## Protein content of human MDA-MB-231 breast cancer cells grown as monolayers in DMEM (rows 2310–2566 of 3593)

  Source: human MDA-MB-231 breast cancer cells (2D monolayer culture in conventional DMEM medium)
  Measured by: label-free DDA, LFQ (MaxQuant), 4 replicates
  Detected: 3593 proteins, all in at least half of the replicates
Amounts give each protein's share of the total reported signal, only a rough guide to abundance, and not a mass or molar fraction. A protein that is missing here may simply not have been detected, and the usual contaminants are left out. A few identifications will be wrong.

  DNAJA3 [Q96EY1]	33 ppm
  PPP4R1 [Q8TF05]	33 ppm
  THOC2 [Q8NI27]	33 ppm
  SIGMAR1 [Q99720]	33 ppm, detected in 3 of 4
  CSNK2A2 [P19784]	33 ppm
  MSRA [Q9UJ68]	33 ppm
  MRPL1 [Q9BYD6]	33 ppm
  SUPT6H [Q7KZ85]	33 ppm
  ZNF326 [Q5BKZ1]	33 ppm
  SRRM2 [Q9UQ35]	33 ppm
  COMMD4 [Q9H0A8]	33 ppm
  SDHC [Q99643]	33 ppm
  GBF1 [Q92538]	33 ppm
  EDC4 [Q6P2E9]	33 ppm
  SMARCC1 [Q92922]	33 ppm
  PSMG3 [Q9BT73]	33 ppm
  NUDT1 [P36639]	33 ppm
  FN3KRP [Q9HA64]	33 ppm
  ERGIC1 [Q969X5]	33 ppm
  MAD2L1 [Q13257]	33 ppm
  NTMT1 [Q9BV86]	33 ppm
  F13A1 [P00488]	33 ppm
  PPWD1 [Q96BP3]	33 ppm
  AK6 [Q9Y3D8]	33 ppm
  CHMP2A [O43633]	33 ppm
  NUP88 [Q99567]	32 ppm
  AGFG1 [P52594]	32 ppm
  KRI1 [Q8N9T8]	32 ppm
  YTHDF3 [Q7Z739]	32 ppm
  PPP6R1 [Q9UPN7]	32 ppm
  PBXIP1 [Q96AQ6]	32 ppm
  AARSD1 [Q9BTE6]	32 ppm
  MRPL44 [Q9H9J2]	32 ppm
  AP1S1 [P61966]	32 ppm
  NUP107 [P57740]	32 ppm
  TUBGCP2 [Q9BSJ2]	32 ppm
  FDX1 [P10109]	32 ppm, detected in 3 of 4
  DDX47 [Q9H0S4]	32 ppm
  GGH [Q92820]	32 ppm
  MAP2K1 [P29678]	32 ppm
  CDS2 [O95674]	32 ppm
  THUMPD1 [Q9NXG2]	32 ppm
  MOB4 [Q9Y3A3]	32 ppm
  GSK3B [P49841]	32 ppm
  LAMB1 [P07942]	32 ppm
  RPP30 [P78346]	32 ppm
  LZTFL1 [Q9NQ48]	32 ppm
  PMPCA [Q10713]	32 ppm
  NFKB1 [P19838]	32 ppm
  RAB9A [P51151]	32 ppm
  RFC4 [P35249]	31 ppm
  UBTF [P17480]	31 ppm
  UQCC2 [Q9BRT2]	31 ppm
  PTK2 [Q05397]	31 ppm
  ERCC6L [Q2NKX8]	31 ppm
  ABHD11 [Q8NFV4]	31 ppm
  SDF4 [Q9BRK5]	31 ppm
  CHMP3 [Q9Y3E7]	31 ppm
  MEAK7 [Q6P9B6]	31 ppm
  EXOSC8 [Q96B26]	31 ppm
  LAMTOR5 [O43504]	31 ppm
  EXOSC1 [Q9Y3B2]	31 ppm
  INPP1 [P49441]	31 ppm, detected in 3 of 4
  MRPL11 [Q9Y3B7]	31 ppm
  SNX5 [Q9Y5X3]	31 ppm
  APOBEC3C [Q9NRW3]	31 ppm
  RRP9 [O43818]	31 ppm
  HTATIP2 [A2T7G9]	31 ppm, detected in 3 of 4
  PPIL3 [Q9H2H8]	31 ppm
  BDH2 [Q9BUT1]	31 ppm
  DOCK9 [Q9BZ29]	31 ppm
  LRP10 [Q7Z4F1]	31 ppm
  QRICH1 [Q2TAL8]	31 ppm
  TP53RK [Q96S44]	31 ppm
  CEP170 [Q5SW79]	31 ppm
  ADD3 [Q9UEY8]	30 ppm
  NEMF [O60524]	30 ppm
  SEC62 [Q99442]	30 ppm
  RRM2 [P31350]	30 ppm
  PRPSAP2 [O60256]	30 ppm
  BPHL [Q86WA6]	30 ppm
  PUDP [Q08623]	30 ppm
  DCBLD2 [Q96PD2]	30 ppm
  RBMS2 [Q15434]	30 ppm
  PRKACB [P22694]	30 ppm, detected in 3 of 4
  TMED4 [Q7Z7H5]	30 ppm
  CDH11 [P55287]	30 ppm
  DNAAF5 [Q86Y56]	30 ppm
  CAMK2G [Q13555]	30 ppm, detected in 2 of 4
  NDUFA13 [Q9P0J0]	30 ppm
  csnk1da [Q7T2E3]	30 ppm, detected in 3 of 4
  PTBP3 [O95758]	30 ppm
  POLDIP3 [Q9BY77]	30 ppm
  AIFM2 [Q9BRQ8]	30 ppm
  GTF2F2 [P13984]	30 ppm
  CTR9 [Q6PD62]	30 ppm
  SRSF11 [Q05519]	30 ppm
  NIT1 [Q86X76]	30 ppm
  RBMS1/RBMS3 [P29558]	30 ppm
  YIF1A [O95070]	30 ppm
  IRF2BP2 [Q7Z5L9]	30 ppm
  RBFOX2/RBFOX1 [O43251]	30 ppm
  NOL3 [O60936]	30 ppm
  GMPR [P36959]	30 ppm
  MRPS10 [P82664]	30 ppm
  IRF2BPL [Q9H1B7]	30 ppm
  ANXA8L1/ANXA8 [Q5VT79]	30 ppm
  TSFM [P43897]	29 ppm
  MSTO1 [Q9BUK6]	29 ppm, detected in 2 of 4
  H1-10 [Q92522]	29 ppm
  TBC1D2 [Q9BYX2]	29 ppm
  EPS8 [Q12929]	29 ppm
  TUBGCP3 [Q96CW5]	29 ppm
  RAB3GAP2 [Q9H2M9]	29 ppm
  BCAS2 [O75934]	29 ppm
  ATAD1 [Q8NBU5]	29 ppm
  VAC14 [Q08AM6]	29 ppm
  PPIE [Q9UNP9]	29 ppm
  PPP1R13L [Q8WUF5]	29 ppm
  AFDN [P55196]	29 ppm
  CPVL [Q9H3G5]	29 ppm
  Hras [Q61411]	29 ppm
  IFIT5 [Q13325]	29 ppm
  MRPL4 [Q9BYD3]	29 ppm
  PATL1 [Q86TB9]	29 ppm
  RBM22 [Q9NW64]	29 ppm
  XRCC4 [Q13426]	29 ppm
  LSM1 [O15116]	29 ppm
  WDR26 [Q9H7D7]	29 ppm
  PLBD2 [Q8NHP8]	29 ppm
  KRR1 [Q13601]	29 ppm
  MMUT [P22033]	29 ppm
  UBR2 [Q8IWV8]	29 ppm
  ZNRD2 [O60232]	29 ppm
  CHRAC1 [Q9NRG0]	29 ppm
  GFM1 [Q96RP9]	29 ppm
  ARG2 [P78540]	29 ppm
  EXOSC2 [Q13868]	29 ppm
  DNAJC13 [O75165]	29 ppm
  NDC1 [Q9BTX1]	28 ppm
  UBL4A [P11441]	28 ppm
  SLC27A4 [Q6P1M0]	28 ppm
  PRP4K [Q13523]	28 ppm
  ANO10 [Q9NW15]	28 ppm
  NELFA [Q9H3P2]	28 ppm
  RAB3GAP1 [Q15042]	28 ppm
  NIF3L1 [Q9GZT8]	28 ppm
  SIN3A [Q96ST3]	28 ppm
  TCOF1 [Q13428]	28 ppm
  PFN2 [P35080]	28 ppm
  SCRIB [Q14160]	28 ppm
  NOSIP [Q9Y314]	28 ppm
  CUL3 [Q13618]	28 ppm
  APPL1 [Q9UKG1]	28 ppm
  CD99L2 [Q8TCZ2]	28 ppm
  MVB12A [Q96EY5]	28 ppm
  HSD17B7 [P56937]	28 ppm
  GYG1 [P46976]	28 ppm
  CSRP2 [Q16527]	28 ppm
  MCU [Q8NE86]	28 ppm, detected in 2 of 4
  NUDT3 [O95989]	28 ppm
  HDHD5 [Q9BXW7]	28 ppm
  HTATSF1 [O43719]	28 ppm
  Pcbd1 [P61459]	28 ppm
  GATD1 [Q8NB37]	28 ppm
  ACAD8 [Q9UKU7]	28 ppm
  UTRN [P46939]	28 ppm
  SDF2 [Q99470]	28 ppm
  PRKRA [O75569]	28 ppm
  GNL3 [Q9BVP2]	28 ppm
  TSPAN6 [O43657]	28 ppm
  ARHGAP29 [Q52LW3]	28 ppm
  NFU1 [Q9UMS0]	28 ppm
  SPRY4 [Q9C004]	28 ppm
  WASHC4 [Q2M389]	28 ppm
  RABGGTB [P53611]	28 ppm
  TPX2 [Q9ULW0]	28 ppm
  ATP6V1F [Q16864]	28 ppm
  BET1 [O15155]	28 ppm
  Nup35 [Q8R4R6]	28 ppm
  PIP4K2C [Q8TBX8]	28 ppm
  RBM42 [Q9BTD8]	28 ppm
  PPM1B [O75688]	28 ppm
  RABL6 [Q3YEC7]	28 ppm
  COPS7A [Q9UBW8]	28 ppm
  EXOC5 [O00471]	28 ppm
  ME2 [P23368]	28 ppm
  SON [P18583]	28 ppm
  ACOX1 [Q15067]	28 ppm
  RPTOR [Q8N122]	28 ppm, detected in 3 of 4
  EXOSC6 [Q5RKV6]	28 ppm
  TMTC3 [Q6ZXV5]	27 ppm
  CLPB [Q9H078]	27 ppm
  ASNS [P08243]	27 ppm
  NEDD4 [P46934]	27 ppm
  IVD [P26440]	27 ppm
  WDR75 [Q8IWA0]	27 ppm
  PMM2 [O15305]	27 ppm
  SNTB2 [Q13425]	27 ppm
  DCK [P27707]	27 ppm
  GYS1 [P13807]	27 ppm
  RP2 [O75695]	27 ppm
  MTOR [P42345]	27 ppm
  BUD31 [P41223]	27 ppm
  PPP1R2/PPP1R2B [P41236]	27 ppm
  SRC [P12931]	27 ppm
  NRM [Q8IXM6]	27 ppm
  FTSJ3 [Q8IY81]	27 ppm
  ZC3H14 [Q6PJT7]	27 ppm
  TSR1 [Q2NL82]	27 ppm
  NUMB [P49757]	27 ppm
  CBFB [Q13951]	27 ppm
  SGPL1 [O95470]	27 ppm
  SLC5A3 [P53794]	27 ppm, detected in 2 of 4
  PBK [Q96KB5]	27 ppm
  STAT2 [P52630]	27 ppm, detected in 3 of 4
  APIP [Q96GX9]	27 ppm, detected in 3 of 4
  CDC27 [P30260]	27 ppm
  TCEAL3/TCEAL6 [Q969E4]	27 ppm
  QSOX2 [Q6ZRP7]	27 ppm
  NUBP1 [P53384]	27 ppm
  SPC25 [Q9HBM1]	27 ppm
  TP53 [P04637]	27 ppm
  IQGAP3 [Q86VI3]	27 ppm
  S100A3 [P33764]	27 ppm
  BOP1 [Q14137]	27 ppm
  SELENBP1 [Q13228]	27 ppm
  ARL8A [Q96BM9]	27 ppm
  TXNDC9 [O14530]	27 ppm
  DLGAP4 [Q9Y2H0]	27 ppm
  MORF4L1 [Q9UBU8]	27 ppm
  SEPTIN8 [Q92599]	27 ppm
  RAB22A [Q9UL26]	27 ppm
  NPTN [Q9Y639]	27 ppm
  UBE2H [P62256]	27 ppm
  WFS1 [O76024]	26 ppm
  ITGA5 [P08648]	26 ppm
  EXOC7 [Q9UPT5]	26 ppm
  PLXNB2 [O15031]	26 ppm
  TRIM16 [O95361]	26 ppm
  EXOSC10 [Q01780]	26 ppm
  CIAPIN1 [Q6FI81]	26 ppm
  ACY1 [Q03154]	26 ppm
  ATP13A1 [Q9HD20]	26 ppm
  ARMC9 [Q7Z3E5]	26 ppm, detected in 3 of 4
  TGFBR2 [P37173]	26 ppm
  SAFB2 [Q14151]	26 ppm
  NDUFS7 [O75251]	26 ppm
  Ash2l [Q91X20]	26 ppm
  DAGLB [Q8NCG7]	26 ppm
  KIAA1217 [Q5T5P2]	26 ppm
  TRMT6 [Q9UJA5]	26 ppm
  DDRGK1 [Q96HY6]	26 ppm
  APOO [Q9BUR5]	26 ppm
  DCTN6 [O00399]	26 ppm
  CRAT [P43155]	26 ppm
  H6PD [O95479]	26 ppm